**Pseudomonas putida speA, Biosynthetic arginine decarboxylase [Q88QC7]**

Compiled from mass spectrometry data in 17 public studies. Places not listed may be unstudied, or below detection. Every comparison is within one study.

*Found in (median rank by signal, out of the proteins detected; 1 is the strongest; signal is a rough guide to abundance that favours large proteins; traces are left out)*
  cultured cells: no. 490 of 2000 (16 studies, middle half 470 to 660)

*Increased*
  membrane-enriched fraction of cultured Pseudomonas putida BIRD-1 ΔaepXVW mutant cells | 2-aminoethylphosphonate as sole phosphorus source vs low phosphate | 3.4-fold (n=3)
  genome-reduced Pseudomonas putida KT2440 SEM1.4 cells grown on acetate minimal medium | acetate-evolved clone vs parental strain, both grown in 100 mM acetate | 1.5-fold (n=4)

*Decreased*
  engineered Pseudomonas putida KT2440 strain 2162 cells | gacA deletion vs parent strain | 2-fold (n=4)
  Pseudomonas putida KT2440 strain HGL0496 cultured in M9 glucose medium | isoprenol vs no isoprenol | 2.2-fold (n=3)
  Pseudomonas putida KT2440 strain HGL0500 cultured in M9 glucose medium | isoprenol vs no isoprenol | 2-fold (n=3)
  Pseudomonas putida KT2440 strain HGL0640 cultured in M9 glucose medium | isoprenol vs no isoprenol | 1.6-fold (n=3)
  Pseudomonas putida KT2440 isoprenol-producing CRISPRi strains | CRISPRi of PP_0813, PP_1769, PP_4189 vs control strain | 3-fold (n=3)
  Pseudomonas putida KT2440 CRISPRi strains engineered for isoprenol production | CRISPRi PP_0812+PP_0815+PP_4189 vs control strain | 1.9-fold (n=3)
  Pseudomonas putida KT2440 cells in early exponential growth | 30 mM NaF vs no NaF in PP_3125 deletion | 2.1-fold (n=3)
  Pseudomonas putida KT2440 cells in early exponential growth | 0.2 mM NaF vs no NaF in crcB deletion | 1.6-fold (n=3)